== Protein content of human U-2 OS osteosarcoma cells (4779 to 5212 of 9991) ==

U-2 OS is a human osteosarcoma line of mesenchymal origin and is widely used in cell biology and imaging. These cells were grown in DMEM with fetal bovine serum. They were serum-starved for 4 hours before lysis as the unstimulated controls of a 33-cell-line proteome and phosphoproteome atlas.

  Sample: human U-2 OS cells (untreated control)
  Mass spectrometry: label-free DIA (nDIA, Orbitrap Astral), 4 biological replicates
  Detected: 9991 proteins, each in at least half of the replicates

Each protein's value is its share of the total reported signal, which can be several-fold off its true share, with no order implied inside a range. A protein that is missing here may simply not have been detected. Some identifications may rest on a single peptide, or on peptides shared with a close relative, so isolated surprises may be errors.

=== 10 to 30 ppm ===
ATP-binding cassette sub-family C member 5 (ABCC5) [O15440]; ATP-binding cassette sub-family D member 2 (ABCD2) [Q9UBJ2]; Activator of basal transcription 1 (ABT1) [Q9ULW3]; Acetyl-CoA carboxylase 2 (ACACB) [O00763]; Malonate--CoA ligase ACSF3, mitochondrial (ACSF3) [Q4G176]; Acetyl-coenzyme A synthetase, cytoplasmic (ACSS2) [Q9NR19]; Adhesion G-protein coupled receptor G1 (ADGRG1) [Q9Y653]; AFG2-interacting ribosome maturation factor (AIRIM) [Q9NX04]; A-kinase anchor protein 1, mitochondrial (AKAP1) [Q92667]; Aldo-keto reductase family 1 member C3 (AKR1C3) [P42330]; RAC-gamma serine/threonine-protein kinase (AKT3) [Q9Y243]; Mitochondrial 10-formyltetrahydrofolate dehydrogenase (ALDH1L2) [Q3SY69]; Dol-P-Glc:Glc(2)Man(9)GlcNAc(2)-PP-Dol alpha-1,2-glucosyltransferase (ALG10) [Q5BKT4]; Alkaline phosphatase, placental type (ALPP) [P05187]; Apoptotic protease-activating factor 1 (APAF1) [O14727].
Amyloid beta precursor like protein 2 (APLP2) [Q06481]; DNA dC->dU-editing enzyme APOBEC-3C (APOBEC3C) [Q9NRW3]; Aprataxin (APTX) [Q7Z2E3]; Arginase-2, mitochondrial (ARG2) [P78540]; Rho guanine nucleotide exchange factor 10 (ARHGEF10) [O15013]; Rho guanine nucleotide exchange factor 17 (ARHGEF17) [Q96PE2]; Ecto-ADP-ribosyltransferase 4 (ART4) [Q93070]; Activating transcription factor 7-interacting protein 1 (ATF7IP) [Q6VMQ6]; BPTF-associated chromatin complex component 1 (BACC1) [Q8IXM2]; BAG family molecular chaperone regulator 4 (BAG4) [O95429]; Brain acid soluble protein 1 (BASP1) [P80723]; Bublin coiled-coil protein (BBLN) [Q9BUW7]; BCAS3 microtubule associated cell migration factor (BCAS3) [Q9H6U6]; D-beta-hydroxybutyrate dehydrogenase, mitochondrial (BDH1) [Q02338]; BET1 homolog (BET1) [O15155].
Serine/threonine-protein kinase B-raf (BRAF) [P15056]; Fanconi anemia group J protein (BRIP1) [Q9BX63]; Mitotic checkpoint serine/threonine-protein kinase BUB1 beta (BUB1B) [O60566]; UPF0235 protein C15orf40 (C15orf40) [Q8WUR7]; UPF0711 protein C18orf21 (C18orf21) [Q32NC0]; Protein C19orf12 (C19orf12) [Q9NSK7]; Glycoprotein-N-acetylgalactosamine 3-beta-galactosyltransferase 1 (C1GALT1) [Q9NS00]; UPF0538 protein C2orf76 (C2orf76) [Q3KRA6]; Bombesin receptor-activated protein C6orf89 (C6orf89) [Q6UWU4]; Calcium-binding protein 39-like (CAB39L) [Q9H9S4]; Calcium/calmodulin-dependent protein kinase type 1 (CAMK1) [Q14012]; Caspase-4 (CASP4) [P49662]; Coiled-coil domain-containing protein 83 (CCDC83) [Q8IWF9]; Coiled-coil domain-containing protein 97 (CCDC97) [Q96F63]; Cyclin-A2 (CCNA2) [P20248].
Cyclin-H (CCNH) [P51946]; Cyclin-T1 (CCNT1) [O60563]; Cell division cycle protein 20 homolog (CDC20) [Q12834]; Cell division control protein 45 homolog (CDC45) [O75419]; Sororin (CDCA5) [Q96FF9]; Cadherin-11 (CDH11) [P55287]; Mitochondrial tRNA methylthiotransferase CDK5RAP1 (CDK5RAP1) [Q96SZ6]; Phosphatidate cytidylyltransferase 2 (CDS2) [O95674]; Chromodomain Y-like protein (CDYL) [Q9Y232]; Centromere protein U (CENPU) [Q71F23]; Centrosomal protein of 97 kDa (CEP97) [Q8IW35]; Ceramide transfer protein (CERT1) [Q9Y5P4]; Chromatin assembly factor 1 subunit A (CHAF1A) [Q13111]; Mitochondrial intermembrane space import and assembly protein 40 (CHCHD4) [Q8N4Q1]; MICOS complex subunit MIC25 (CHCHD6) [Q9BRQ6].
Chromodomain-helicase-DNA-binding protein 2 (CHD2) [O14647]; Carbohydrate sulfotransferase 14 (CHST14) [Q8NCH0]; Chromosome transmission fidelity protein 8 homolog (CHTF8) [P0CG13]; Cytosolic iron-sulfur assembly component 3 (CIAO3) [Q9H6Q4]; Cytoskeleton-associated protein 2-like (CKAP2L) [Q8IYA6]; Chemokine-like factor (CKLF) [Q9UBR5]; Calmin (CLMN) [Q96JQ2]; CKLF-like MARVEL transmembrane domain-containing protein 3 (CMTM3) [Q96MX0]; CKLF-like MARVEL transmembrane domain-containing protein 6 (CMTM6) [Q9NX76]; Metal transporter CNNM3 (CNNM3) [Q8NE01]; CCR4-NOT transcription complex subunit 4 (CNOT4) [O95628]; Collagen alpha-1(V) chain (COL5A1) [P20908]; Collagen alpha-1(VIII) chain (COL8A1) [P27658]; Cytochrome c oxidase subunit 6B1 (COX6B1) [P14854]; Copine-2 (CPNE2) [Q96FN4].
Protein cereblon (CRBN) [Q96SW2]; Rootletin (CROCC) [Q5TZA2]; Beta/gamma crystallin domain-containing protein 1 (CRYBG1) [Q9Y4K1]; Cystatin-C (CST3) [P01034]; Beta-catenin-interacting protein 1 (CTNNBIP1) [Q9NSA3]; Transmembrane reductase CYB561D2 (CYB561D2) [O14569]; DET1- and DDB1-associated protein 1 (DDA1) [Q9BW61]; Dehydrogenase/reductase SDR family member 1 (DHRS1) [Q96LJ7]; Probable ATP-dependent RNA helicase DHX40 (DHX40) [Q8IX18]; Disco-interacting protein 2 homolog A (DIP2A) [Q14689]; Disks large homolog 5 (DLG5) [Q8TDM6]; Disks large-associated protein 4 (DLGAP4) [Q9Y2H0]; DmX-like protein 1 (DMXL1) [Q9Y485]; DNA replication ATP-dependent helicase/nuclease DNA2 (DNA2) [P51530]; Dynein axonemal heavy chain 7 (DNAH7) [Q8WXX0].
2-(3-amino-3-carboxypropyl)histidine synthase subunit 1 (DPH1) [Q9BZG8]; Kinetochore-associated protein DSN1 homolog (DSN1) [Q9H410]; Segment polarity protein dishevelled homolog DVL-2 (DVL2) [O14641]; Protein ecdysoneless homolog (ECD) [O95905]; Extracellular matrix protein 1 (ECM1) [Q16610]; EF-hand calcium-binding domain-containing protein 3 (EFCAB3) [Q8N7B9]; Histone-lysine N-methyltransferase EHMT1 (EHMT1) [Q9H9B1]; Histone-lysine N-methyltransferase EHMT2 (EHMT2) [Q96KQ7]; Probable RNA-binding protein EIF1AD (EIF1AD) [Q8N9N8]; ELAV-like protein 4 (ELAVL4) [P26378]; RNA polymerase II elongation factor ELL (ELL) [P55199]; Embigin (EMB) [Q6PCB8]; Echinoderm microtubule-associated protein-like 2 (EML2) [O95834]; EGF domain-specific O-linked N-acetylglucosamine transferase (EOGT) [Q5NDL2]; Protein 4.1 (EPB41) [P11171].
Band 4.1-like protein 5 (EPB41L5) [Q9HCM4]; EPM2A-interacting protein 1 (EPM2AIP1) [Q7L775]; DNA repair endonuclease XPF (ERCC4) [Q92889]; DNA excision repair protein ERCC-6 (ERCC6) [Q03468]; ETS domain-containing transcription factor ERF (ERF) [P50548]; ERI1 exoribonuclease 3 (ERI3) [O43414]; Transcription factor ETV6 (ETV6) [P41212]; Serine protease FAM111B (FAM111B) [Q6SJ93]; Constitutive coactivator of PPAR-gamma-like protein 2 (FAM120C) [Q9NX05]; L-fucose kinase (FCSK) [Q8N0W3]; Fibroblast growth factor 1 (FGF1) [P05230]; Acidic fibroblast growth factor intracellular-binding protein (FIBP) [O43427]; Fidgetin-like protein 1 (FIGNL1) [Q6PIW4]; Peptidyl-prolyl cis-trans isomerase FKBP7 (FKBP7) [Q9Y680]; Folliculin (FLCN) [Q8NFG4].
FLYWCH-type zinc finger-containing protein 1 (FLYWCH1) [Q4VC44]; Fructosamine-3-kinase (FN3K) [Q9H479]; Focadhesin (FOCAD) [Q5VW36]; Plasma alpha-L-fucosidase (FUCA2) [Q9BTY2]; Guanidinoacetate N-methyltransferase (GAMT) [Q14353]; Growth/differentiation factor 15 (GDF15) [Q99988]; Gem-associated protein 7 (GEMIN7) [Q9H840]; Ribosome-releasing factor 2, mitochondrial (GFM2) [Q969S9]; Glucose-induced degradation protein 8 homolog (GID8) [Q9NWU2]; ARF GTPase-activating protein GIT2 (GIT2) [Q14161]; Guanine nucleotide-binding protein-like 3-like protein (GNL3L) [Q9NVN8]; Dihydroxyacetone phosphate acyltransferase (GNPAT) [O15228]; Golgin subfamily A member 5 (GOLGA5) [Q8TBA6]; GON-4-like protein (GON4L) [Q3T8J9]; G patch domain-containing protein 8 (GPATCH8) [Q9UKJ3].
Transcription initiation factor IIA subunit 2 (GTF2A2) [P52657]; General transcription factor IIH subunit 3 (GTF2H3) [Q13889]; G2 and S phase-expressed protein 1 (GTSE1) [Q9NYZ3]; Gametocyte-specific factor 1 (GTSF1) [Q8WW33]; Translation factor GUF1, mitochondrial (GUF1) [Q8N442]; Glucoside xylosyltransferase 1 (GXYLT1) [Q4G148]; 2-hydroxyacyl-CoA lyase 1 (HACL1) [Q9UJ83]; HCLS1-associated protein X-1 (HAX1) [O00165]; Histone deacetylase 8 (HDAC8) [Q9BY41]; Biotin--protein ligase (HLCS) [P50747]; GTPase HRas (HRAS) [P01112]; (3R)-3-hydroxyacyl-CoA dehydrogenase (HSD17B8) [Q92506]; Heat shock protein beta-8 (HSPB8) [Q9UJY1]; Protein-S-isoprenylcysteine O-methyltransferase (ICMT) [O60725]; Intraflagellar transport protein 74 homolog (IFT74) [Q96LB3].
Insulin-like growth factor 2 mRNA-binding protein 1 (IGF2BP1) [Q9NZI8]; Inositol polyphosphate-4-phosphatase type I A (INPP4A) [Q96PE3]; Integrator complex subunit 10 (INTS10) [Q9NVR2]; Integrator complex subunit 14 (INTS14) [Q96SY0]; Integrator complex subunit 4 (INTS4) [Q96HW7]; Integrator complex subunit 6 (INTS6) [Q9UL03]; Integrator complex subunit 8 (INTS8) [Q75QN2]; Interleukin-1 receptor-associated kinase 1 (IRAK1) [P51617]; Iron-sulfur cluster assembly 1 homolog, mitochondrial (ISCA1) [Q9BUE6]; E3 ubiquitin-protein ligase Itchy homolog (ITCH) [Q96J02]; Integrin alpha-E (ITGAE) [P38570]; Tyrosine-protein kinase JAK2 (JAK2) [O60674]; Probable JmjC domain-containing histone demethylation protein 2C (JMJD1C) [Q15652]; BTB/POZ domain-containing protein KCTD14 (KCTD14) [Q9BQ13]; BTB/POZ domain-containing protein KCTD15 (KCTD15) [Q96SI1].
Dyslexia-associated protein KIAA0319-like protein (KIAA0319L) [Q8IZA0]; Kinesin-like protein KIF14 (KIF14) [Q15058]; Kelch domain-containing protein 4 (KLHDC4) [Q8TBB5]; Protein KTI12 homolog (KTI12) [Q96EK9]; Leukocyte receptor cluster member 8 (LENG8) [Q96PV6]; LHFPL tetraspan subfamily member 2 protein (LHFPL2) [Q6ZUX7]; LIM and calponin homology domains-containing protein 1 (LIMCH1) [Q9UPQ0]; LIM domain-containing protein 1 (LIMD1) [Q9UGP4]; Limb region 1 protein homolog (LMBR1) [Q8WVP7]; Lipase maturation factor 2 (LMF2) [Q9BU23]; Leupaxin (LPXN) [O60711]; Leucine-rich repeat-containing protein 14 (LRRC14) [Q15048]; Tyrosine-protein kinase Lyn (LYN) [P07948]; MAD2L1-binding protein (MAD2L1BP) [Q15013]; Melanoma-associated antigen D1 (MAGED1) [Q9Y5V3].
Mucosa-associated lymphoid tissue lymphoma translocation protein 1 (MALT1) [Q9UDY8]; Protein MANBAL (MANBAL) [Q9NQG1]; Mitogen-activated protein kinase 4 (MAPK4) [P31152]; Serine/threonine-protein kinase MARK1 (MARK1) [Q9P0L2]; Methionine--tRNA ligase, mitochondrial (MARS2) [Q96GW9]; Protein max (MAX) [P61244]; Myc-associated zinc finger protein (MAZ) [P56270]; Muscleblind-like protein 2 (MBNL2) [Q5VZF2]; Malonyl-CoA-acyl carrier protein transacylase, mitochondrial (MCAT) [Q8IVS2]; Germinal-center associated nuclear protein (MCM3AP) [O60318]; NADP-dependent malic enzyme (ME1) [P48163]; Enoyl-[acyl-carrier-protein] reductase, mitochondrial (MECR) [Q9BV79]; Mediator of RNA polymerase II transcription subunit 16 (MED16) [Q9Y2X0]; Mediator of RNA polymerase II transcription subunit 17 (MED17) [Q9NVC6]; Mediator of RNA polymerase II transcription subunit 9 (MED9) [Q9NWA0].
RNA N(6)-adenosine-methyltransferase METTL16 (METTL16) [Q86W50]; Lactadherin (MFGE8) [Q08431]; [F-actin]-monooxygenase MICAL3 (MICAL3) [Q7RTP6]; MICAL-like protein 2 (MICALL2) [Q8IY33]; Protein MIS12 homolog (MIS12) [Q9H081]; MIT domain-containing protein 1 (MITD1) [Q8WV92]; RNA helicase Mov10l1 (MOV10L1) [Q9BXT6]; Mitochondrial pyruvate carrier 2 (MPC2) [O95563]; M-phase phosphoprotein 6 (MPHOSPH6) [Q99547]; Mitochondrial inner membrane protein Mpv17 (MPV17) [P39210]; MRG/MORF4L-binding protein (MRGBP) [Q9NV56]; rRNA methyltransferase 3, mitochondrial (MRM3) [Q9HC36]; RNA-binding protein Musashi homolog 1 (MSI1) [O43347]; Mitochondrial fission regulator 1-like (MTFR1L) [Q9H019]; Mitochondrial ribosome-associated GTPase 1 (MTG1) [Q9BT17].
E3 ubiquitin-protein ligase MYCBP2 (MYCBP2) [O75592]; Myeloid differentiation primary response protein MyD88 (MYD88) [Q99836]; Myosin-11 (MYH11) [P35749]; Unconventional myosin-Vb (MYO5B) [Q9ULV0]; N-alpha-acetyltransferase 30 (NAA30) [Q147X3]; H/ACA ribonucleoprotein complex non-core subunit NAF1 (NAF1) [Q96HR8]; Neurobeachin-like protein 1 (NBEAL1) [Q6ZS30]; Neurobeachin-like protein 2 (NBEAL2) [Q6ZNJ1]; Condensin-2 complex subunit D3 (NCAPD3) [P42695]; Necdin (NDN) [Q99608]; NADH dehydrogenase [ubiquinone] 1 beta subcomplex subunit 7 (NDUFB7) [P17568]; NADH dehydrogenase [ubiquinone] flavoprotein 3, mitochondrial (NDUFV3) [P56181]; Protein NEDD1 (NEDD1) [Q8NHV4]; Neurofilament light polypeptide (NEFL) [P07196]; NF-kappa-B inhibitor beta (NFKBIB) [Q15653].
Peptide-N(4)-(N-acetyl-beta-glucosaminyl)asparagine amidase (NGLY1) [Q96IV0]; Non-homologous end-joining factor 1 (NHEJ1) [Q9H9Q4]; Na(+)/H(+) exchange regulatory cofactor NHE-RF2 (NHERF2) [Q15599]; Ribosyldihydronicotinamide dehydrogenase [quinone] (NQO2) [P16083]; COUP transcription factor 2 (NR2F2) [P24468]; Nuclear receptor-binding factor 2 (NRBF2) [Q96F24]; Histone-lysine N-methyltransferase NSD2 (NSD2) [O96028]; Non-structural maintenance of chromosomes element 4 homolog A (NSMCE4A) [Q9NXX6]; Nucleoporin NUP42 (NUP42) [O15504]; Nuclear valosin-containing protein-like (NVL) [O15381]; Protein odr-4 homolog (ODR4) [Q5SWX8]; tRNA N6-adenosine threonylcarbamoyltransferase, mitochondrial (OSGEPL1) [Q9H4B0]; OTU domain-containing protein 7B (OTUD7B) [Q6GQQ9]; Oxidation resistance protein 1 (OXR1) [Q8N573]; Paladin (PALD1) [Q9ULE6].
Peptidyl-glycine alpha-amidating monooxygenase (PAM) [P19021]; Pannexin-1 (PANX1) [Q96RD7]; Protein mono-ADP-ribosyltransferase PARP12 (PARP12) [Q9H0J9]; Protein mono-ADP-ribosyltransferase PARP9 (PARP9) [Q8IXQ6]; Programmed cell death protein 2 (PDCD2) [Q16342]; Myomegalin (PDE4DIP) [Q5VU43]; [Pyruvate dehydrogenase (acetyl-transferring)] kinase isozyme 3, mitochondrial (PDK3) [Q15120]; Putative 3-phosphoinositide-dependent protein kinase 2 (PDPK2P) [Q6A1A2]; Phosphoglycerate kinase 2 (PGK2) [P07205]; PHD finger protein 10 (PHF10) [Q8WUB8]; Phosphorylase b kinase regulatory subunit alpha, liver isoform (PHKA2) [P46019]; Phosphorylase b kinase regulatory subunit beta (PHKB) [Q93100]; Pleckstrin homology-like domain family A member 3 (PHLDA3) [Q9Y5J5]; E3 SUMO-protein ligase PIAS2 (PIAS2) [O75928]; GPI-anchor transamidase component PIGU (PIGU) [Q9H490].
1-phosphatidylinositol 3-phosphate 5-kinase (PIKFYVE) [Q9Y2I7]; Phosphatidylserine decarboxylase proenzyme, mitochondrial (PISD) [Q9UG56]; Membrane-associated phosphatidylinositol transfer protein 1 (PITPNM1) [O00562]; Homeobox protein PKNOX2 (PKNOX2) [Q96KN3]; Plakophilin-3 (PKP3) [Q9Y446]; Plakophilin-4 (PKP4) [Q99569]; Pleckstrin homology domain-containing family F member 2 (PLEKHF2) [Q9H8W4]; Perilipin-2 (PLIN2) [Q99541]; Xaa-Arg dipeptidase (PM20D2) [Q8IYS1]; PMS1 protein homolog 1 (PMS1) [P54277]; DNA polymerase subunit gamma-1 (POLG) [P54098]; DNA-directed RNA polymerase II subunit RPB9 (POLR2I) [P36954]; DNA-directed RNA polymerase III subunit RPC2 (POLR3B) [Q9NW08]; DNA-directed RNA polymerase III subunit RPC10 (POLR3K) [Q9Y2Y1]; Protein O-mannose kinase (POMK) [Q9H5K3].
Inositol hexakisphosphate and diphosphoinositol-pentakisphosphate kinase 2 (PPIP5K2) [O43314]; Protoporphyrinogen oxidase (PPOX) [P50336]; Protein phosphatase 1 regulatory subunit 12B (PPP1R12B) [O60237]; Protein phosphatase 1 regulatory subunit 21 (PPP1R21) [Q6ZMI0]; Serine/threonine-protein phosphatase 6 regulatory subunit 2 (PPP6R2) [O75170]; Inactive tyrosine-protein kinase PRAG1 (PRAG1) [Q86YV5]; Melanoma antigen preferentially expressed in tumors (PRAME) [P78395]; 5'-AMP-activated protein kinase catalytic subunit alpha-2 (PRKAA2) [P54646]; PRKR-interacting protein 1 (PRKRIP1) [Q9H875]; Protein arginine N-methyltransferase 7 (PRMT7) [Q9NVM4]; Prion-like protein doppel (PRND) [Q9UKY0]; Mitochondrial ribonuclease P catalytic subunit (PRORP) [O15091]; Proline and serine-rich protein 2 (PROSER2) [Q86WR7]; Pre-mRNA-splicing factor 18 (PRPF18) [Q99633]; Proline-rich protein 11 (PRR11) [Q96HE9].
Pentatricopeptide repeat-containing protein 1, mitochondrial (PTCD1) [O75127]; Receptor-type tyrosine-protein phosphatase delta (PTPRD) [P23468]; Receptor-type tyrosine-protein phosphatase gamma (PTPRG) [P23470]; Peptidyl-tRNA hydrolase (PTRH1) [Q86Y79]; Rab11 family-interacting protein 4 (RAB11FIP4) [Q86YS3]; Rab11 family-interacting protein 5 (RAB11FIP5) [Q9BXF6]; Ras-related protein Rab-27A (RAB27A) [P51159]; Ras-related protein Rab-27B (RAB27B) [O00194]; Ras-related protein Rab-3B (RAB3B) [P20337]; Ras-related protein Rab-4A (RAB4A) [P20338]; Rab GTPase-binding effector protein 1 (RABEP1) [Q15276]; Rab9 effector protein with kelch motifs (RABEPK) [Q7Z6M1]; Cell cycle checkpoint protein RAD1 (RAD1) [O60671]; RalA-binding protein 1 (RALBP1) [Q15311]; Ral GTPase-activating protein subunit beta (RALGAPB) [Q86X10].
Rap guanine nucleotide exchange factor 6 (RAPGEF6) [Q8TEU7]; RasGAP-activating-like protein 1 (RASAL1) [O95294]; Ras GTPase-activating protein nGAP (RASAL2) [Q9UJF2]; RNA-binding protein 6 (RBM6) [P78332]; RNA-binding motif protein, X-linked 2 (RBMX2) [Q9Y388]; RCC1 domain-containing protein 1 (RCCD1) [A6NED2]; CAAX prenyl protease 2 (RCE1) [Q9Y256]; ATP-dependent DNA helicase Q4 (RECQL4) [O94761]; Reticulophagy regulator 3 (RETREG3) [Q86VR2]; RNA exonuclease 4 (REXO4) [Q9GZR2]; Refilin-B (RFLNB) [Q8N5W9]; Raftlin (RFTN1) [Q14699]; Rapamycin-insensitive companion of mTOR (RICTOR) [Q6R327]; Antiviral innate immune response receptor RIG-I (RIGI) [O95786]; RILP-like protein 1 (RILPL1) [Q5EBL4].
Serine/threonine-protein kinase RIO1 (RIOK1) [Q9BRS2]; Receptor-interacting serine/threonine-protein kinase 2 (RIPK2) [O43353]; E3 ubiquitin-protein ligase RNF185 (RNF185) [Q96GF1]; RING finger protein 214 (RNF214) [Q8ND24]; E3 ubiquitin-protein ligase RNF31 (RNF31) [Q96EP0]; RNA polymerase II-associated protein 1 (RPAP1) [Q9BWH6]; Pseudouridylate synthase RPUSD2 (RPUSD2) [Q8IZ73]; Ras-related GTP-binding protein A (RRAGA) [Q7L523]; Ribosomal RNA processing protein 36 homolog (RRP36) [Q96EU6]; NAD(P)H oxidoreductase RTN4IP1, mitochondrial (RTN4IP1) [Q8WWV3]; RUN and FYVE domain-containing protein 2 (RUFY2) [Q8WXA3]; Myotubularin-related protein 5 (SBF1) [O95248]; Syndecan-2 (SDC2) [P34741]; Splicing regulator SDE2 (SDE2) [Q6IQ49]; SEC14-like protein 4 (SEC14L4) [Q9UDX3].
Vesicle-trafficking protein SEC22a (SEC22A) [Q96IW7]; Methanethiol oxidase (SELENBP1) [Q13228]; Ethanolaminephosphotransferase 1 (SELENOI) [Q9C0D9]; Protein adenylyltransferase SelO, mitochondrial (SELENOO) [Q9BVL4]; Selenoprotein S (SELENOS) [Q9BQE4]; Selenide, water dikinase 2 (SEPHS2) [Q99611]; Small EDRK-rich factor 2 (SERF2) [P84101]; Histone-lysine N-methyltransferase SETD2 (SETD2) [Q9BYW2]; Sideroflexin-2 (SFXN2) [Q96NB2]; SAGA-associated factor 29 (SGF29) [Q96ES7]; Protein Shroom3 (SHROOM3) [Q8TF72]; Nucleotide exchange factor SIL1 (SIL1) [Q9H173]; SKA complex subunit 1 (SKA1) [Q96BD8]; Sodium-dependent phosphate transporter 1 (SLC20A1) [Q8WUM9]; Mitochondrial carnitine/acylcarnitine carrier protein (SLC25A20) [O43772].
Solute carrier family 25 member 32 (SLC25A32) [Q9H2D1]; Choline transporter-like protein 2 (SLC44A2) [Q8IWA5]; Solute carrier family 49 member 4 (SLC49A4) [Q96SL1]; Sodium-dependent multivitamin transporter (SLC5A6) [Q9Y289]; Mothers against decapentaplegic homolog 2 (SMAD2) [Q15796]; SWI/SNF-related matrix-associated actin-dependent regulator of chromatin subfamily D member 3 (SMARCD3) [Q6STE5]; Structural maintenance of chromosomes protein 6 (SMC6) [Q96SB8]; Nonsense-mediated mRNA decay factor SMG9 (SMG9) [Q9H0W8]; Small integral membrane protein 20 (SMIM20) [Q8N5G0]; Smoothelin (SMTN) [P53814]; Gamma-synuclein (SNCG) [O76070]; Sorting nexin-18 (SNX18) [Q96RF0]; Transcription factor Sp3 (SP3) [Q02447]; Cytospin-B (SPECC1) [Q5M775]; Msx2-interacting protein (SPEN) [Q96T58].
Mitochondrial inner membrane m-AAA protease component paraplegin (SPG7) [Q9UQ90]; Sprouty-related, EVH1 domain-containing protein 1 (SPRED1) [Q7Z699]; Starch-binding domain-containing protein 1 (STBD1) [O95210]; STING ER exit protein (STEEP1) [Q9H5V9]; Serine/threonine-protein kinase 4 (STK4) [Q13043]; Syntaxin-3 (STX3) [Q13277]; Syntaxin-binding protein 5 (STXBP5) [Q5T5C0]; Suppressor of fused homolog (SUFU) [Q9UMX1]; Sushi, von Willebrand factor type A, EGF and pentraxin domain-containing protein 1 (SVEP1) [Q4LDE5]; Pre-mRNA-splicing factor SYF2 (SYF2) [O95926]; Synaptogyrin-3 (SYNGR3) [O43761]; Synaptojanin-1 (SYNJ1) [O43426]; Synaptojanin-2 (SYNJ2) [O15056]; Transforming acidic coiled-coil-containing protein 2 (TACC2) [O95359]; Protein TANC1 (TANC1) [Q9C0D5].
Tax1-binding protein 1 (TAX1BP1) [Q86VP1]; TBC1 domain family member 4 (TBC1D4) [O60343]; Transcription factor 12 (TCF12) [Q99081]; Tyrosyl-DNA phosphodiesterase 1 (TDP1) [Q9NUW8]; Tyrosyl-DNA phosphodiesterase 2 (TDP2) [O95551]; Teneurin-2 (TENM2) [Q9NT68]; Telomerase protein component 1 (TEP1) [Q99973]; Testis-expressed protein 2 (TEX2) [Q8IWB9]; Protein TEX261 (TEX261) [Q6UWH6]; Transforming growth factor beta-1 proprotein (TGFB1) [P01137]; Transforming growth factor-beta receptor-associated protein 1 (TGFBRAP1) [Q8WUH2]; THO complex subunit 7 (THOC7) [Q6I9Y2]; Protein timeless homolog (TIMELESS) [Q9UNS1]; Mitochondrial import inner membrane translocase subunit Tim10 (TIMM10) [P62072]; Mitochondrial import inner membrane translocase subunit Tim10 B (TIMM10B) [Q9Y5J6].
Mitochondrial import inner membrane translocase subunit Tim22 (TIMM22) [Q9Y584]; Tight junction-associated protein 1 (TJAP1) [Q5JTD0]; Serine/threonine-protein kinase tousled-like 2 (TLK2) [Q86UE8]; Translation machinery-associated protein 16 (TMA16) [Q96EY4]; Transmembrane protein 209 (TMEM209) [Q96SK2]; Transmembrane protein 41B (TMEM41B) [Q5BJD5]; Mechanosensitive cation channel TMEM63B (TMEM63B) [Q5T3F8]; Thiol S-methyltransferase TMT1B (TMT1B) [Q6UX53]; Tumor protein D53 (TPD52L1) [Q16890]; Protein-tyrosine sulfotransferase 2 (TPST2) [O60704]; E3 ubiquitin-protein ligase TRIM4 (TRIM4) [Q9C037]; Tripartite motif-containing protein 5 (TRIM5) [Q9C035]; tRNA (adenine(58)-N(1))-methyltransferase, mitochondrial (TRMT61B) [Q9BVS5]; Tuberin (TSC2) [P49815]; TSC22 domain family protein 4 (TSC22D4) [Q9Y3Q8].
Transcription termination factor 2 (TTF2) [Q9UNY4]; Tubulin--tyrosine ligase (TTL) [Q8NG68]; Alpha-tocopherol transfer protein-like (TTPAL) [Q9BTX7]; Ubiquitin-associated domain-containing protein 2 (UBAC2) [Q8NBM4]; Ubiquitin-conjugating enzyme E2 E1 (UBE2E1) [P51965]; UbiA prenyltransferase domain-containing protein 1 (UBIAD1) [Q9Y5Z9]; Upstream-binding protein 1 (UBP1) [Q9NZI7]; Uridine-cytidine kinase-like 1 (UCKL1) [Q9NWZ5]; Vesicle-associated membrane protein 2 (VAMP2) [P63027]; Vang-like protein 1 (VANGL1) [Q8TAA9]; Vasorin (VASN) [Q6EMK4]; Intermembrane lipid transfer protein VPS13D (VPS13D) [Q5THJ4]; Vacuolar protein sorting-associated protein 37B (VPS37B) [Q9H9H4]; Vacuolar protein sorting-associated protein 41 homolog (VPS41) [P49754]; Vacuolar protein sorting-associated protein 53 homolog (VPS53) [Q5VIR6].
WD repeat and FYVE domain-containing protein 3 (WDFY3) [Q8IZQ1]; WD repeat-containing protein 76 (WDR76) [Q9H967]; WD repeat-containing protein 89 (WDR89) [Q96FK6]; Telomerase Cajal body protein 1 (WRAP53) [Q9BUR4]; Exportin-4 (XPO4) [Q9C0E2]; Exportin-6 (XPO6) [Q96QU8]; Xylulose kinase (XYLB) [O75191]; YY1-associated factor 2 (YAF2) [Q8IY57]; Protein YIPF6 (YIPF6) [Q96EC8]; Zinc finger CCHC-type and RNA-binding motif-containing protein 1 (ZCRB1) [Q8TBF4]; Palmitoyltransferase ZDHHC3 (ZDHHC3) [Q9NYG2]; Zinc finger protein 217 (ZNF217) [O75362]; Zinc finger protein 318 (ZNF318) [Q5VUA4]; Zinc finger ZZ-type and EF-hand domain-containing protein 1 (ZZEF1) [O43149].